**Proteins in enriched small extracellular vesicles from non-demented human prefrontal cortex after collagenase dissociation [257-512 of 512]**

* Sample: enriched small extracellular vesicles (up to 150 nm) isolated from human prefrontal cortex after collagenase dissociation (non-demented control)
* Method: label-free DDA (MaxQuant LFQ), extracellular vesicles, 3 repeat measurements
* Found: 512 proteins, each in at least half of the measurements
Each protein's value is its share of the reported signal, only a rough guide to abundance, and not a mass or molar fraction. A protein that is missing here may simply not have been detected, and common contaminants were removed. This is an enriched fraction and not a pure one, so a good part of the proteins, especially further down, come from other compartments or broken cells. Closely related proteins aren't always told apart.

AQP4 (Aquaporin-4): 0.033%, usual location: cell membrane and basolateral cell membrane; NAPB (Beta-soluble NSF attachment protein): 0.033%, usual location: membrane; SLC4A4 (Electrogenic sodium bicarbonate cotransporter 1): 0.032%, usual location: basolateral cell membrane and cell membrane; RPL18A (Large ribosomal subunit protein eL20): 0.032%, usual location: cytoplasm; PBXIP1 (Pre-B-cell leukemia transcription factor-interacting protein 1): 0.032%, usual location: cytoplasm and cytoskeleton; MOG (Myelin-oligodendrocyte glycoprotein): 0.032%, usual location: cell membrane; PTGDS (Prostaglandin-H2 D-isomerase): 0.031%, usual location: rough endoplasmic reticulum and nucleus; CYB5R3 (NADH-cytochrome b5 reductase 3): 0.031%, usual location: endoplasmic reticulum and mitochondrion.
DNM1 (Dynamin-1): 0.031%, usual location: cell membrane and membrane; CADM2 (Cell adhesion molecule 2): 0.031%, usual location: cell membrane and synapse; RPL8 (Large ribosomal subunit protein uL2): 0.031%, usual location: cytoplasm; ATP2B3 (Plasma membrane calcium-transporting ATPase 3): 0.03%, usual location: cell membrane and presynaptic cell membrane; TF (Serotransferrin): 0.03%, usual location: secreted; VAT1 (Synaptic vesicle membrane protein VAT-1 homolog): 0.03%, usual location: cytoplasm and mitochondrion; YWHAQ (14-3-3 protein theta): 0.03%, usual location: cytoplasm; CLU (Clusterin): 0.029%, usual location: secreted and cytoplasm.
TUBB3 (Tubulin beta-3 chain): 0.029%, usual location: cytoplasm and cytoskeleton; FTL (Ferritin light chain): 0.029%, usual location: cytoplasmic vesicle and autophagosome; XRCC6 (X-ray repair cross-complementing protein 6): 0.029%, usual location: nucleus and chromosome; TUBB (Tubulin beta chain): 0.029%, seen in 2 of 3, usual location: cytoplasm and cytoskeleton; NAPA (Alpha-soluble NSF attachment protein): 0.029%, usual location: cell membrane; IGKC (Immunoglobulin kappa constant): 0.029%, usual location: secreted and cell membrane; CFL1 (Cofilin-1): 0.028%, usual location: nucleus and cytoplasm; TMEM30A (Cell cycle control protein 50A): 0.028%, usual location: membrane and cell membrane.
RAB35 (Ras-related protein Rab-35): 0.028%, usual location: cell membrane and membrane; SLC6A17 (Sodium-dependent neutral amino acid transporter SLC6A17): 0.028%, usual location: cytoplasmic vesicle and secretory vesicle; GDA (Guanine deaminase): 0.027%; ACTR3B (Actin-related protein 3B): 0.027%, usual location: cytoplasm and cytoskeleton; TTYH1 (Protein tweety homolog 1): 0.027%, usual location: cell membrane; RAB18 (Ras-related protein Rab-18): 0.027%, usual location: endoplasmic reticulum and Golgi; ARG1 (Arginase-1): 0.027%, usual location: cytoplasm and cytoplasmic granule; RPL15 (Large ribosomal subunit protein eL15): 0.026%, usual location: cytoplasm.
PLPP3 (Phospholipid phosphatase 3): 0.026%, usual location: cell membrane and basolateral cell membrane; NHERF1 (Na(+)/H(+) exchange regulatory cofactor NHE-RF1): 0.026%, usual location: cytoplasm and apical cell membrane; HSPA5 (Endoplasmic reticulum chaperone BiP): 0.025%, usual location: endoplasmic reticulum and melanosome; ARPC1A (Actin-related protein 2/3 complex subunit 1A): 0.024%, usual location: cytoplasm and cytoskeleton; CA2 (Carbonic anhydrase 2): 0.024%, usual location: cytoplasm and cell membrane; NDRG2 (Protein NDRG2): 0.024%, usual location: cytoplasm and perinuclear region; YWHAH (14-3-3 protein eta): 0.023%; SLC1A4 (Neutral amino acid transporter A): 0.023%, usual location: membrane and melanosome.
FSCN1 (Fascin): 0.022%, usual location: cytoplasm and cytosol; RPL13 (Large ribosomal subunit protein eL13): 0.022%, usual location: cytoplasm; PRRT2 (Proline-rich transmembrane protein 2): 0.022%, usual location: cell membrane and presynaptic cell membrane; P2RY12 (P2Y purinoceptor 12): 0.021%, usual location: cell membrane; AZGP1 (Zinc-alpha-2-glycoprotein): 0.021%, usual location: secreted; CAV1 (Caveolin-1): 0.021%, usual location: Golgi and cell membrane; PPIA (Peptidyl-prolyl cis-trans isomerase A): 0.021%, usual location: cytoplasm and secreted; NID1 (Nidogen-1): 0.021%, usual location: secreted and extracellular space.
CNTNAP1 (Contactin-associated protein 1): 0.021%, usual location: membrane and cell junction; EPB41L3 (Band 4.1-like protein 3): 0.021%, usual location: cytoplasm and cytoskeleton; ARL6IP1 (ADP-ribosylation factor-like protein 6-interacting protein 1): 0.021%, usual location: endomembrane system and endoplasmic reticulum; COL6A1 (Collagen alpha-1(VI) chain): 0.021%, usual location: secreted and extracellular space; CCT8 (T-complex protein 1 subunit theta): 0.021%, usual location: cytoplasm and cytoskeleton; PDIA3 (Protein disulfide-isomerase A3): 0.02%, usual location: endoplasmic reticulum and melanosome; PSMB1 (Proteasome subunit beta type-1): 0.02%, usual location: cytoplasm and nucleus; FOLR2 (Folate receptor beta): 0.02%, usual location: cell membrane and secreted.
ANK2 (Ankyrin-2): 0.02%; FABP5 (Fatty acid-binding protein 5): 0.02%, usual location: cytoplasm and nucleus; PDCD6 (Programmed cell death protein 6): 0.02%, usual location: endoplasmic reticulum and cytoplasmic vesicle; ARPC5L (Actin-related protein 2/3 complex subunit 5-like protein): 0.02%, usual location: cytoplasm and cytoskeleton; SLC25A6 (ADP/ATP translocase 3): 0.02%, usual location: mitochondrion and membrane; PPIB (Peptidyl-prolyl cis-trans isomerase B): 0.02%, usual location: virion and endoplasmic reticulum; CPNE6 (Copine-6): 0.02%, usual location: cytoplasm and cell membrane; CPNE3 (Copine-3): 0.02%, usual location: nucleus and cytoplasm.
CA4 (Carbonic anhydrase 4): 0.02%, usual location: cell membrane; GNG10/DNAJC25 (Guanine nucleotide-binding protein G(I)/G(S)/G(O) subunit gamma-10): 0.02%, usual location: cell membrane; RAB5B (Ras-related protein Rab-5B): 0.019%, usual location: cell membrane and early endosome membrane; HADHA (Trifunctional enzyme subunit alpha, mitochondrial): 0.019%, usual location: mitochondrion; PLEC (Plectin): 0.019%, usual location: cytoplasm and cytoskeleton; CCT4 (T-complex protein 1 subunit delta): 0.019%, usual location: cytoplasm and melanosome; SIRT2 (NAD-dependent protein deacetylase sirtuin-2): 0.019%, usual location: nucleus and cytoplasm; APMAP (Adipocyte plasma membrane-associated protein): 0.019%, seen in 2 of 3, usual location: membrane.
GNG5 (Guanine nucleotide-binding protein G(I)/G(S)/G(O) subunit gamma-5): 0.019%, usual location: cell membrane; VAPA (Vesicle-associated membrane protein-associated protein A): 0.018%, usual location: endoplasmic reticulum and cell membrane; GSTM2 (Glutathione S-transferase Mu 2): 0.018%, usual location: cytoplasm; CNDP2 (Cytosolic non-specific dipeptidase): 0.018%, usual location: cytoplasm; ATP5F1B (ATP synthase F(1) complex subunit beta, mitochondrial): 0.018%, usual location: mitochondrion; F3 (Tissue factor): 0.018%, usual location: membrane and secreted; PSMA4 (Proteasome subunit alpha type-4): 0.018%, usual location: cytoplasm and nucleus; ALDH7A1 (Alpha-aminoadipic semialdehyde dehydrogenase): 0.018%, usual location: cytoplasm and cytosol.
FBXO2 (F-box only protein 2): 0.018%, usual location: cytoplasm and microsome membrane; ANXA3 (Annexin A3): 0.018%; FLNA (Filamin-A): 0.018%, usual location: cytoplasm and cell cortex; SKP1 (S-phase kinase-associated protein 1): 0.018%; HRAS (GTPase HRas): 0.017%, usual location: cell membrane and Golgi; LANCL1 (Glutathione S-transferase LANCL1): 0.017%, usual location: cytoplasm and cell membrane; OMG (Oligodendrocyte-myelin glycoprotein): 0.017%, usual location: cell membrane; CDH13 (Cadherin-13): 0.017%, usual location: cell membrane and cytoplasm.
MAOA (Amine oxidase [flavin-containing] A): 0.017%, usual location: mitochondrion; ACTN4 (Alpha-actinin-4): 0.017%, usual location: nucleus and cytoplasm; PSMA5 (Proteasome subunit alpha type-5): 0.016%, usual location: cytoplasm and nucleus; PRAF2 (PRA1 family protein 2): 0.016%, seen in 2 of 3, usual location: endosome membrane; CAPZA2 (F-actin-capping protein subunit alpha-2): 0.016%; PRXL2A (Peroxiredoxin-like 2A): 0.016%, usual location: cytoplasm and secreted; PCSK1N (ProSAAS): 0.016%, usual location: secreted and Golgi; S100A11 (Protein S100-A11): 0.016%, usual location: cytoplasm and nucleus.
RPS8 (Small ribosomal subunit protein eS8): 0.015%, usual location: cytoplasm and membrane; GJA1 (Gap junction alpha-1 protein): 0.015%, usual location: cell membrane and cell junction; FLOT2 (Flotillin-2): 0.015%, usual location: cell membrane and membrane; PPP2R1A (Serine/threonine-protein phosphatase 2A 65 kDa regulatory subunit A alpha isoform): 0.015%, usual location: cytoplasm and nucleus; GNAI3 (Guanine nucleotide-binding protein G(i) subunit alpha-3): 0.015%, usual location: cytoplasm and cell membrane; HP (Haptoglobin): 0.015%, usual location: secreted; CD44 (CD44 antigen): 0.015%, usual location: cell membrane and cell projection; GSTP1 (Glutathione S-transferase P): 0.015%, usual location: cytoplasm and mitochondrion.
SLC8A2 (Sodium/calcium exchanger 2): 0.015%, usual location: cell membrane and basolateral cell membrane; IDH2 (Isocitrate dehydrogenase [NADP], mitochondrial): 0.014%, usual location: mitochondrion; SCCPDH (Saccharopine dehydrogenase-like oxidoreductase): 0.014%; ENDOD1 (Endonuclease domain-containing 1 protein): 0.014%, seen in 2 of 3, usual location: secreted; RAB1B (Ras-related protein Rab-1B): 0.014%, usual location: cytoplasm and membrane; EEF2 (Elongation factor 2): 0.014%, usual location: cytoplasm and nucleus; BLMH (Bleomycin hydrolase): 0.014%, seen in 2 of 3, usual location: cytoplasm and cytoplasmic granule; RAP2B (Ras-related protein Rap-2b): 0.014%, seen in 2 of 3, usual location: recycling endosome membrane.
GDI2 (Rab GDP dissociation inhibitor beta): 0.014%, usual location: cytoplasm and membrane; CADM4 (Cell adhesion molecule 4): 0.013%, usual location: membrane; CBR1 (Carbonyl reductase [NADPH] 1): 0.013%, usual location: cytoplasm; CRYAB (Alpha-crystallin B chain): 0.013%, usual location: cytoplasm and nucleus; MSN (Moesin): 0.013%, usual location: cell membrane and cytoplasm; ALDH2 (Aldehyde dehydrogenase, mitochondrial): 0.013%, usual location: mitochondrion; GSTO1 (Glutathione S-transferase omega-1): 0.012%, usual location: cytoplasm and cytosol; NSF (Vesicle-fusing ATPase): 0.012%, usual location: cytoplasm.
TNC (Tenascin): 0.012%, usual location: secreted and extracellular space; FGG (Fibrinogen gamma chain): 0.012%, seen in 2 of 3, usual location: secreted; TCP1 (T-complex protein 1 subunit alpha): 0.012%, usual location: cytoplasm and cytosol; HLA-B (HLA class I histocompatibility antigen, B alpha chain): 0.012%, usual location: cell membrane and endoplasmic reticulum; UBA1 (Ubiquitin-like modifier-activating enzyme 1): 0.012%, usual location: cytoplasm and mitochondrion; SCARB2 (Lysosome membrane protein 2): 0.012%, usual location: lysosome; DNAJC6 (Auxilin): 0.012%, usual location: cytoplasmic vesicle and clathrin-coated vesicle; SYT7 (Synaptotagmin-7): 0.012%, usual location: cell membrane and presynaptic cell membrane.
PSAT1 (Phosphoserine aminotransferase): 0.011%; FGB (Fibrinogen beta chain): 0.011%, usual location: secreted; CCT7 (T-complex protein 1 subunit eta): 0.011%, usual location: cytoplasm; SEPTIN2 (Septin-2): 0.011%, usual location: cytoplasm and cytoskeleton; MAPT (Microtubule-associated protein tau): 0.011%, usual location: cytoplasm and cytosol; PCYOX1 (Prenylcysteine oxidase 1): 0.011%, usual location: lysosome; SNAP91 (Clathrin coat assembly protein AP180): 0.011%, seen in 2 of 3, usual location: cell membrane and membrane; SEPTIN3 (Neuronal-specific septin-3): 0.011%, usual location: cytoplasm and cytoskeleton.
HEPACAM (Hepatic and glial cell adhesion molecule): 0.011%, seen in 2 of 3, usual location: cytoplasm and cell membrane; SYPL1 (Synaptophysin-like protein 1): 0.011%, usual location: cytoplasmic vesicle membrane and melanosome; CRYM (Ketimine reductase mu-crystallin): 0.011%, usual location: cytoplasm; HPCAL1 (Hippocalcin-like protein 1): 0.011%, usual location: membrane; FBN1 (Fibrillin-1): 0.011%, usual location: secreted and extracellular space; CALR (Calreticulin): 0.011%, usual location: endoplasmic reticulum and cytoplasm; VIM (Vimentin): 0.011%, seen in 2 of 3, usual location: cytoplasm and cytoskeleton; COL14A1 (Collagen alpha-1(XIV) chain): 0.011%, seen in 2 of 3, usual location: secreted and extracellular space.
CCT3 (T-complex protein 1 subunit gamma): 0.011%, usual location: cytoplasm; CNTFR (Ciliary neurotrophic factor receptor subunit alpha): 0.01%, usual location: cell membrane; IGLC3/IGLC2/IGLC1/… (Immunoglobulin lambda constant 3): 0.01%, usual location: secreted and cell membrane; RPL10 (Large ribosomal subunit protein uL16): 0.01%, usual location: cytoplasm; VPS35 (Vacuolar protein sorting-associated protein 35): 0.01%, seen in 2 of 3, usual location: cytoplasm and membrane; NCALD (Neurocalcin-delta): 0.01%, seen in 2 of 3; APOA1 (Apolipoprotein A-I): 0.01%, seen in 2 of 3, usual location: secreted; MYADM (Myeloid-associated differentiation marker): 0.01%, usual location: membrane.
MDH2 (Malate dehydrogenase, mitochondrial): 0.0099%, usual location: mitochondrion; PPP2CA/PPP2CB (Serine/threonine-protein phosphatase 2A catalytic subunit alpha isoform): 0.0098%, usual location: cytoplasm and nucleus; S100A6 (Protein S100-A6): 0.0098%, seen in 2 of 3, usual location: nucleus and cytoplasm; HSPD1 (60 kDa heat shock protein, mitochondrial): 0.0098%, usual location: mitochondrion; GOT2 (Aspartate aminotransferase, mitochondrial): 0.0097%, usual location: mitochondrion and cell membrane; TPP2 (Tripeptidyl-peptidase 2): 0.0097%, usual location: cytoplasm and nucleus; GGCT (Gamma-glutamylcyclotransferase): 0.0095%; TPP1 (Tripeptidyl-peptidase 1): 0.0095%, seen in 2 of 3, usual location: lysosome and melanosome.
NRN1 (Neuritin): 0.0094%, seen in 2 of 3, usual location: cell membrane and synapse; NT5E (5'-nucleotidase): 0.0094%, seen in 2 of 3, usual location: cell membrane; RHOG (Rho-related GTP-binding protein RhoG): 0.0093%, usual location: cell membrane; EZR (Ezrin): 0.0093%, usual location: apical cell membrane and cell projection; CAPZB (F-actin-capping protein subunit beta): 0.0093%, usual location: cytoplasm and cytoskeleton; L1CAM (Neural cell adhesion molecule L1): 0.0093%, usual location: cell membrane and cell projection; CTSB (Cathepsin B): 0.0091%, usual location: lysosome and melanosome; SLC6A7 (Sodium-dependent proline transporter): 0.009%, usual location: synaptic cell membrane.
SEPTIN11 (Septin-11): 0.0089%, seen in 2 of 3, usual location: cytoplasm and cytoskeleton; PGD (6-phosphogluconate dehydrogenase, decarboxylating): 0.0089%, usual location: cytoplasm; MVP (Major vault protein): 0.0088%, seen in 2 of 3, usual location: cytoplasm and nucleus; TPM1 (Tropomyosin alpha-1 chain): 0.0087%, seen in 2 of 3, usual location: cytoplasm and cytoskeleton; ALDH9A1 (4-trimethylaminobutyraldehyde dehydrogenase): 0.0087%, usual location: cytoplasm and cytosol; QDPR (Dihydropteridine reductase): 0.0087%; SLC7A5 (Large neutral amino acids transporter small subunit 1): 0.0087%, usual location: apical cell membrane and cell membrane; CD99L2 (CD99 antigen-like protein 2): 0.0086%, usual location: cell membrane and cell junction.
CAMKV (CaM kinase-like vesicle-associated protein): 0.0085%, usual location: cell membrane and cytoplasmic vesicle membrane; PYGB (Glycogen phosphorylase, brain form): 0.0085%; GGT5 (Glutathione hydrolase 5 proenzyme): 0.0084%, usual location: membrane; PRKCA (Protein kinase C alpha type): 0.0083%, usual location: cytoplasm and cell membrane; ITGB2 (Integrin beta-2): 0.0083%, usual location: cell membrane and membrane raft; MT-CO2 (Cytochrome c oxidase subunit 2): 0.0083%, usual location: mitochondrion; HPRT1 (Hypoxanthine-guanine phosphoribosyltransferase): 0.0082%, usual location: cytoplasm; HADHB (Trifunctional enzyme subunit beta, mitochondrial): 0.008%, seen in 2 of 3, usual location: mitochondrion and endoplasmic reticulum.
PSMD2 (26S proteasome non-ATPase regulatory subunit 2): 0.0078%; RPS9 (Small ribosomal subunit protein uS4): 0.0076%, seen in 2 of 3, usual location: cytoplasm and nucleus; PSMB2 (Proteasome subunit beta type-2): 0.0076%, usual location: cytoplasm and nucleus; LAP3 (Cytosol aminopeptidase): 0.0076%, usual location: cytoplasm; BTBD17 (BTB/POZ domain-containing protein 17): 0.0075%, seen in 2 of 3, usual location: secreted; CYBRD1 (Plasma membrane ascorbate-dependent reductase CYBRD1): 0.0075%, seen in 2 of 3, usual location: cell membrane and apical cell membrane; PARK7 (Parkinson disease protein 7): 0.0074%, usual location: cell membrane and cytoplasm; P4HB (Protein disulfide-isomerase): 0.0074%, seen in 2 of 3, usual location: endoplasmic reticulum and melanosome.
LGALS1 (Galectin-1): 0.0074%, seen in 2 of 3, usual location: secreted and extracellular space; ATP6V1F (V-type proton ATPase subunit F): 0.0073%, seen in 2 of 3, usual location: cytoplasmic vesicle and secretory vesicle; CEND1 (Cell cycle exit and neuronal differentiation protein 1): 0.0071%, usual location: membrane; SELENBP1 (Methanethiol oxidase): 0.007%, usual location: nucleus and cytoplasm; PFKP (ATP-dependent 6-phosphofructokinase, platelet type): 0.007%, usual location: cytoplasm; GLIPR2 (Golgi-associated plant pathogenesis-related protein 1): 0.0069%, seen in 2 of 3, usual location: Golgi; UQCRC1 (Cytochrome b-c1 complex subunit 1, mitochondrial): 0.0068%, usual location: mitochondrion; NME2/NME2P1 (Nucleoside diphosphate kinase B): 0.0067%, seen in 2 of 3, usual location: cytoplasm and cell projection.
FLOT1 (Flotillin-1): 0.0065%, usual location: cell membrane and endosome; GSTM3 (Glutathione S-transferase Mu 3): 0.0064%, usual location: cytoplasm; LANCL2 (LanC-like protein 2): 0.0063%, seen in 2 of 3, usual location: nucleus and cytoplasm; ME1 (NADP-dependent malic enzyme): 0.0062%, usual location: cytoplasm; ITGA1 (Integrin alpha-1): 0.0062%, seen in 2 of 3, usual location: membrane; RPN1 (Dolichyl-diphosphooligosaccharide--protein glycosyltransferase subunit 1): 0.0061%, seen in 2 of 3, usual location: endoplasmic reticulum and melanosome; UGP2 (UTP--glucose-1-phosphate uridylyltransferase): 0.006%, seen in 2 of 3, usual location: cytoplasm; ALPL (Alkaline phosphatase, tissue-nonspecific isozyme): 0.0058%, usual location: cell membrane and extracellular vesicle membrane.
CRMP1 (Dihydropyrimidinase-related protein 1): 0.0058%, usual location: cytoplasm and cytoskeleton; GRM3 (Metabotropic glutamate receptor 3): 0.0057%, usual location: cell membrane; SH3GL2 (Endophilin-A1): 0.0057%, seen in 2 of 3, usual location: cytoplasm and membrane; ANK1 (Ankyrin-1): 0.0057%, usual location: cytoplasm and cytoskeleton; COX4I1 (Cytochrome c oxidase subunit 4 isoform 1, mitochondrial): 0.0056%, usual location: mitochondrion; ICAM5 (Intercellular adhesion molecule 5): 0.0056%, usual location: membrane; ADAM22 (Disintegrin and metalloproteinase domain-containing protein 22): 0.0055%, usual location: cell membrane and cell projection; MARCKSL1 (MARCKS-related protein): 0.0053%, usual location: cytoplasm and cytoskeleton.
PPP3CA (Protein phosphatase 3 catalytic subunit alpha): 0.0052%, usual location: cytoplasm and cell membrane; HSPA12A (Heat shock 70 kDa protein 12A): 0.0052%, usual location: cytoplasm and nucleus; TPPP (Tubulin polymerization-promoting protein): 0.0051%, usual location: Golgi and cytoplasm; OPA1 (Dynamin-like GTPase OPA1, mitochondrial): 0.0051%, seen in 2 of 3, usual location: mitochondrion; DSTN (Destrin): 0.0049%, seen in 2 of 3; EPHA4 (Ephrin type-A receptor 4): 0.0049%, usual location: cell membrane and cell projection; SYN1 (Synapsin-1): 0.0049%, usual location: synapse and Golgi; DHRS7 (Dehydrogenase/reductase SDR family member 7): 0.0048%, seen in 2 of 3, usual location: endoplasmic reticulum.
NPEPPS (Puromycin-sensitive aminopeptidase): 0.0048%, usual location: cytoplasm and cytosol; GLG1 (Golgi apparatus protein 1): 0.0048%, seen in 2 of 3, usual location: Golgi and cytoplasm; ARHGDIA (Rho GDP-dissociation inhibitor 1): 0.0047%, seen in 2 of 3, usual location: cytoplasm; DDAH1 (N(G),N(G)-dimethylarginine dimethylaminohydrolase 1): 0.0046%; RAP2A (Ras-related protein Rap-2a): 0.0045%, seen in 2 of 3, usual location: midbody and cell projection; AHCYL1 (S-adenosylhomocysteine hydrolase-like protein 1): 0.0045%, seen in 2 of 3, usual location: endoplasmic reticulum and cytoplasm; HSP90B1 (Endoplasmin): 0.0045%, usual location: endoplasmic reticulum and sarcoplasmic reticulum lumen; TPM3 (Tropomyosin alpha-3 chain): 0.0044%, seen in 2 of 3, usual location: cytoplasm and cytoskeleton.
MAPK1 (Mitogen-activated protein kinase 1): 0.0044%, usual location: cytoplasm and cytoskeleton; AHCY (Adenosylhomocysteinase): 0.0043%, usual location: cytoplasm and melanosome; RDH11 (Retinol dehydrogenase 11): 0.0042%, seen in 2 of 3, usual location: endoplasmic reticulum; MBOAT7 (Membrane-bound acylglycerophosphatidylinositol O-acyltransferase MBOAT7): 0.004%, usual location: endoplasmic reticulum; PIP4K2B (Phosphatidylinositol 5-phosphate 4-kinase type-2 beta): 0.0038%, seen in 2 of 3, usual location: endoplasmic reticulum and cell membrane; C4B/C4A (Complement C4-B): 0.0037%, usual location: secreted and synapse; CORO1A (Coronin-1A): 0.0036%, seen in 2 of 3, usual location: cytoplasm and cytoskeleton; HSPA4 (Heat shock 70 kDa protein 4): 0.0035%, usual location: cytoplasm.
ABCB1 (ATP-dependent translocase ABCB1): 0.0034%, seen in 2 of 3, usual location: cell membrane and apical cell membrane; PDIA6 (Protein disulfide-isomerase A6): 0.0034%, seen in 2 of 3, usual location: endoplasmic reticulum and cell membrane; PGM1 (Phosphoglucomutase-1): 0.0033%, seen in 2 of 3, usual location: cytoplasm; PFKM (ATP-dependent 6-phosphofructokinase, muscle type): 0.0032%, usual location: cytoplasm; HLA-C (HLA class I histocompatibility antigen, C alpha chain): 0.0031%, seen in 2 of 3, usual location: cell membrane and endoplasmic reticulum; ABAT (4-aminobutyrate aminotransferase, mitochondrial): 0.003%, usual location: mitochondrion; ATP5F1A (ATP synthase F(1) complex subunit alpha, mitochondrial): 0.0029%, seen in 2 of 3, usual location: mitochondrion and cell membrane; SERPINA1 (Alpha-1-antitrypsin): 0.0028%, seen in 2 of 3, usual location: secreted and endoplasmic reticulum.
BST2 (Bone marrow stromal antigen 2): 0.0026%, seen in 2 of 3, usual location: Golgi and cell membrane; MCAM (Cell surface glycoprotein MUC18): 0.0026%, seen in 2 of 3, usual location: membrane; RPS14 (Small ribosomal subunit protein uS11): 0.0025%, seen in 2 of 3, usual location: cytoplasm and nucleus; ATP5PB (ATP synthase peripheral stalk subunit b, mitochondrial): 0.0024%, seen in 2 of 3, usual location: mitochondrion; DPYSL3 (Dihydropyrimidinase-related protein 3): 0.0023%, seen in 2 of 3, usual location: cytoplasm and cell projection; NNT (NAD(P) transhydrogenase, mitochondrial): 0.0018%, seen in 2 of 3, usual location: mitochondrion; SLC16A1 (Monocarboxylate transporter 1): 0.0018%, seen in 2 of 3, usual location: cell membrane and basolateral cell membrane; HSPH1 (Heat shock protein 105 kDa): 0.0014%, seen in 2 of 3, usual location: cytoplasm.